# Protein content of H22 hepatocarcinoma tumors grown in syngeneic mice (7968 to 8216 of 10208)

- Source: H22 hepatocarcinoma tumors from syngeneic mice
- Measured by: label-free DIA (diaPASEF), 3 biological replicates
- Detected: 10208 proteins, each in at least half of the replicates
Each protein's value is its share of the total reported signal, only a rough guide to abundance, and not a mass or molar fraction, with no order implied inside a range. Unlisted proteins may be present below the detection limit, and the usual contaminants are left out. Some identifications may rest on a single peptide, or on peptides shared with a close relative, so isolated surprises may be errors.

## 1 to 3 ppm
- Abca7 ATP-binding cassette sub-family A member 7
- Abcd2 ATP-binding cassette sub-family D member 2
- Acot11 Acyl-coenzyme A thioesterase 11
- Adam12 Disintegrin and metalloproteinase domain-containing protein 12
- Adgra3 Adhesion G protein-coupled receptor A3
- Adgrg3 Adhesion G protein-coupled receptor G3
- Afg2b ATPase family gene 2 protein homolog B
- Ahi1 Jouberin
- Akap7 A-kinase anchor protein 7 isoform alpha
- Alkbh7 Alpha-ketoglutarate-dependent dioxygenase alkB homolog 7, mitochondrial
- Aoah Acyloxyacyl hydrolase
- Apbb1 Amyloid beta precursor protein binding family B member 1
- Arhgef10 Rho guanine nucleotide exchange factor 10
- Armc7 Armadillo repeat-containing protein 7
- Asxl2 Putative Polycomb group protein ASXL2
- Atg4d Cysteine protease ATG4D
- Aurkaip1 Small ribosomal subunit protein mS38
- B4galt6 Beta-1,4-galactosyltransferase 6
- Bche Cholinesterase
- Bhlhe40 Class E basic helix-loop-helix protein 40
- Bmal1 Basic helix-loop-helix ARNT-like protein 1
- Brip1 Fanconi anemia group J protein homolog
- C1qtnf3 Complement C1q tumor necrosis factor-related protein 3
- C1rl Complement C1r subcomponent-like protein
- Calhm2 Calcium homeostasis modulator protein 2
- Casp4 Caspase-4
- Cavin4 Caveolae-associated protein 4
- Cbfa2t2 Protein CBFA2T2
- Ccdc9b Coiled-coil domain-containing protein 9B
- Cct6b T-complex protein 1 subunit zeta-2
- Cd101 Immunoglobulin superfamily member 2
- Cd86 T-lymphocyte activation antigen CD86
- Cdc42se2 CDC42 small effector protein 2
- Cdca7l Cell division cycle-associated 7-like protein
- Cdk10 Cyclin-dependent kinase 10
- Cdkn1a Cyclin-dependent kinase inhibitor 1
- Cep44 Centrosomal protein of 44 kDa
- Cep97 Centrosomal protein of 97 kDa
- Cgref1 Cell growth regulator with EF hand domain protein 1
- Ch25h Cholesterol 25-hydroxylase
- Cib1 Calcium and integrin-binding protein 1
- Clca3a1 Calcium-activated chloride channel regulator 3A-1
- Clcn4 H(+)/Cl(-) exchange transporter 4
- Clec1b C-type lectin domain family 1 member B
- Cmtm4 CKLF-like MARVEL transmembrane domain-containing protein 4
- Cmya5 Cardiomyopathy-associated protein 5
- Cox16 Cytochrome c oxidase assembly protein COX16 homolog, mitochondrial
- Crppa D-ribitol-5-phosphate cytidylyltransferase
- Crtc2 CREB-regulated transcription coactivator 2
- Csrp3 Cysteine and glycine-rich protein 3
- Cxcr4 C-X-C chemokine receptor type 4
- Cyp2d11 Cytochrome P450 2D11
- D2hgdh D-2-hydroxyglutarate dehydrogenase, mitochondrial
- Dap Death-associated protein 1
- Dhcr24 Delta(24)-sterol reductase
- Dis3l DIS3-like exonuclease 1
- Dlg5 Disks large homolog 5
- Dnmbp Dynamin-binding protein
- Dppa2 Developmental pluripotency-associated protein 2
- Ecm2 Extracellular matrix protein 2
- Ehhadh Peroxisomal bifunctional enzyme
- Endov Endonuclease V
- Entpd4 Ectonucleoside triphosphate diphosphohydrolase 4
- Erg Transcriptional regulator ERG
- Ess2 Splicing factor ESS-2 homolog
- Fam234b Protein FAM234B
- Fbxl17 F-box/LRR-repeat protein 17
- Fcn2 Ficolin-2
- Fos Protein c-Fos
- Foxc1 Forkhead box protein C1
- Foxo1 Forkhead box protein O1
- Frs2 Fibroblast growth factor receptor substrate 2
- Fuom Fucose mutarotase
- Fzd1 Frizzled-1
- Gemin7 Gem-associated protein 7
- Ggact Gamma-glutamylaminecyclotransferase
- Gigyf1 GRB10-interacting GYF protein 1
- Gna14 Guanine nucleotide-binding protein subunit alpha-14
- Golm2 Protein GOLM2
- Gon4l GON-4-like protein
- Gpc6 Glypican-6
- Gpr171 G-protein coupled receptor 171
- Gsap Gamma-secretase-activating protein
- Gstt3 Glutathione S-transferase theta-3
- H2ac20 Histone H2A type 2-C
- Hdac8 Histone deacetylase 8
- Herpud2 Homocysteine-responsive endoplasmic reticulum-resident ubiquitin-like domain member 2 protein
- Hexd Hexosaminidase D
- Hide1 Protein HIDE1
- Hmbox1 Homeobox-containing protein 1
- Homer1 Homer protein homolog 1
- Hykk Hydroxylysine kinase
- Igf1 Insulin-like growth factor 1
- Il17ra Interleukin-17 receptor A
- Inhbb Inhibin beta B chain
- Insig2 Insulin-induced gene 2 protein
- Ints6l Integrator complex subunit 6-like
- Irf2 Interferon regulatory factor 2
- Jsrp1 Junctional sarcoplasmic reticulum protein 1
- Kank3 KN motif and ankyrin repeat domain-containing protein 3
- Kansl1 KAT8 regulatory NSL complex subunit 1
- Kctd13 BTB/POZ domain-containing adapter for CUL3-mediated RhoA degradation protein 1
- Kdm4c Lysine-specific demethylase 4C
- Kiaa0513 Uncharacterized protein KIAA0513
- Kiaa1549 UPF0606 protein KIAA1549
- Kif18a Kinesin-like protein KIF18A
- Klhl18 Kelch-like protein 18
- Klhl40 Kelch-like protein 40
- L1cam Neural cell adhesion molecule L1
- Large1 Xylosyl- and glucuronyltransferase LARGE1
- Ldb1 LIM domain-binding protein 1
- Ldb3 LIM domain-binding protein 3
- Loxl1 Lysyl oxidase homolog 1
- Lrif1 Ligand-dependent nuclear receptor-interacting factor 1
- Lrp5 Low-density lipoprotein receptor-related protein 5
- Lrrc42 Leucine-rich repeat-containing protein 42
- Lrrk1 Leucine-rich repeat serine/threonine-protein kinase 1
- Map3k6 Mitogen-activated protein kinase kinase kinase 6
- Mapk13 Mitogen-activated protein kinase 13
- Mast3 Microtubule-associated serine/threonine-protein kinase 3
- Mcoln1 Mucolipin-1
- Mest Mesoderm-specific transcript protein
- Mgat4a Alpha-1,3-mannosyl-glycoprotein 4-beta-N-acetylglucosaminyltransferase A
- Minar1 Major intrinsically disordered Notch2-binding receptor 1
- Mitf Microphthalmia-associated transcription factor
- Mmadhc Cobalamin trafficking protein CblD
- Mpp7 MAGUK p55 subfamily member 7
- Mrm2 rRNA methyltransferase 2, mitochondrial
- Mtmr1 Phosphatidylinositol-3-phosphate phosphatase MTMR1
- Myc Myc proto-oncogene protein
- Myh3 Myosin-3
- Narf Nuclear prelamin A recognition factor
- Nckap5l Nck-associated protein 5-like
- Ndfip2 NEDD4 family-interacting protein 2
- Ndufaf6 NADH dehydrogenase (ubiquinone) complex I, assembly factor 6
- Ndufaf8 NADH dehydrogenase [ubiquinone] 1 alpha subcomplex assembly factor 8
- Nemp2 Nuclear envelope integral membrane protein 2
- Neurl4 Neuralized-like protein 4
- Nfib Nuclear factor 1 B-type
- Nnmt Nicotinamide N-methyltransferase
- Nol4l Nucleolar protein 4-like
- Nos3 Nitric oxide synthase 3
- Nostrin Nostrin
- Npat Protein NPAT
- Npr1 Atrial natriuretic peptide receptor 1
- Nr2f2 COUP transcription factor 2
- Ntpcr Cancer-related nucleoside-triphosphatase homolog
- P01746 Ig heavy chain V region 93G7
- Pacs2 Phosphofurin acidic cluster sorting protein 2
- Pag1 Phosphoprotein associated with glycosphingolipid-enriched microdomains 1
- Pam Peptidyl-glycine alpha-amidating monooxygenase
- Parp16 Protein mono-ADP-ribosyltransferase PARP16
- Paxip1 PAX-interacting protein 1
- Pcgf1 Polycomb group RING finger protein 1
- Pcolce2 Procollagen C-endopeptidase enhancer 2
- Pde4dip Myomegalin
- Pdgfb Platelet-derived growth factor subunit B
- Pdlim3 PDZ and LIM domain protein 3
- Per1 Period circadian protein homolog 1
- Pgk2 Phosphoglycerate kinase 2
- Pik3ap1 Phosphoinositide 3-kinase adapter protein 1
- Pkig cAMP-dependent protein kinase inhibitor gamma
- Plat Tissue-type plasminogen activator
- Plekha8 Pleckstrin homology domain-containing family A member 8
- Plekhm1 Pleckstrin homology domain-containing family M member 1
- Plxnd1 Plexin-D1
- Pol Retrovirus-related Pol polyprotein
- Polm DNA-directed DNA/RNA polymerase mu
- Pot1 Protection of telomeres protein 1
- Ppip5k1 Inositol hexakisphosphate and diphosphoinositol-pentakisphosphate kinase 1
- Ppp1r14c Protein phosphatase 1 regulatory subunit 14C
- Pram1 PML-RARA-regulated adapter molecule 1
- Prom1 Prominin-1
- Pyroxd1 Pyridine nucleotide-disulfide oxidoreductase domain-containing protein 1
- Q08AU9 UPF0450 protein C17orf58 homolog
- Q8BGC1 UPF0489 protein C5orf22 homolog
- Q8BWG4 Uncharacterized protein KIAA1755 homolog
- Q8R092 Protein C1orf43 homolog
- Rab17 Ras-related protein Rab-17
- Rab20 Ras-related protein Rab-20
- Rassf5 Ras association domain-containing protein 5
- Rbm12b1 RNA-binding protein 12B-A
- Recql4 ATP-dependent DNA helicase Q4
- Rfx5 DNA-binding protein Rfx5
- Ripor2 Rho family-interacting cell polarization regulator 2
- Rmdn2 Regulator of microtubule dynamics protein 2
- Rnd3 Rho-related GTP-binding protein RhoE
- Rnf145 RING finger protein 145
- Rnf185 E3 ubiquitin-protein ligase RNF185
- Rpain RPA-interacting protein
- Rpusd3 Mitochondrial mRNA pseudouridine synthase Rpusd3
- S100a1 Protein S100-A1
- Sav1 Protein salvador homolog 1
- Serac1 Protein SERAC1
- Sh3pxd2a SH3 and PX domain-containing protein 2A
- Siva1 Apoptosis regulatory protein Siva
- Slamf1 Signaling lymphocytic activation molecule
- Slc25a29 Mitochondrial basic amino acids transporter
- Slc25a44 Solute carrier family 25 member 44
- Slc35a5 UDP-sugar transporter protein SLC35A5
- Slc41a1 Solute carrier family 41 member 1
- Slc43a1 Large neutral amino acids transporter small subunit 3
- Slx1b Structure-specific endonuclease subunit SLX1
- Smyd4 Protein-lysine N-methyltransferase SMYD4
- Snapc3 snRNA-activating protein complex subunit 3
- Sorl1 Sortilin-related receptor
- Spats2l SPATS2-like protein
- Srebf2 Sterol regulatory element-binding protein 2
- Srek1ip1 Protein SREK1IP1
- Stard13 StAR-related lipid transfer protein 13
- Stk16 Serine/threonine-protein kinase 16
- Stxbp4 Syntaxin-binding protein 4
- Tada1 Transcriptional adapter 1
- Tfpi Tissue factor pathway inhibitor
- Thumpd2 U6 snRNA (guanine-N(2))-methyltransferase THUMPD2
- Tmem35b Transmembrane protein 35B
- Tmub2 Transmembrane and ubiquitin-like domain-containing protein 2
- Tnfrsf26 Tumor necrosis factor receptor superfamily member 26
- Tnn Tenascin-N
- Top3a DNA topoisomerase 3-alpha
- Tppp Tubulin polymerization-promoting protein
- Tpsab1 Tryptase
- Trmt44 Probable tRNA (uracil-O(2)-)-methyltransferase
- Trub2 Pseudouridylate synthase TRUB2, mitochondrial
- Tspan13 Tetraspanin-13
- Tssc4 U5 small nuclear ribonucleoprotein TSSC4
- Ttc14 Tetratricopeptide repeat protein 14
- Ttc38 Tetratricopeptide repeat protein 38
- Tubgcp5 Gamma-tubulin complex component 5
- Txnl4b Thioredoxin-like protein 4B
- Tyw3 tRNA wybutosine-synthesizing protein 3 homolog
- Uba52 Ubiquitin-ribosomal protein eL40 fusion protein
- Ube2d1 Ubiquitin-conjugating enzyme E2 D1
- Ubn2 Ubinuclein-2
- Ubxn2b UBX domain-containing protein 2B
- Usp12 Ubiquitin carboxyl-terminal hydrolase 12
- Vps13b Intermembrane lipid transfer protein VPS13B
- Xpnpep2 Xaa-Pro aminopeptidase 2
- Yeats2 YEATS domain-containing protein 2
- Yod1 Ubiquitin thioesterase OTU1
- Zbtb44 Zinc finger and BTB domain-containing protein 44
- Zc3h12c Probable ribonuclease ZC3H12C
- Zdhhc3 Palmitoyltransferase ZDHHC3
- Zdhhc7 Palmitoyltransferase ZDHHC7
- Zmym3 Zinc finger MYM-type protein 3
- Znf22 Zinc finger protein 22
- Znf593 Zinc finger protein 593
- Znf768 Zinc finger protein 768
- Zscan2 Zinc finger and SCAN domain-containing protein 2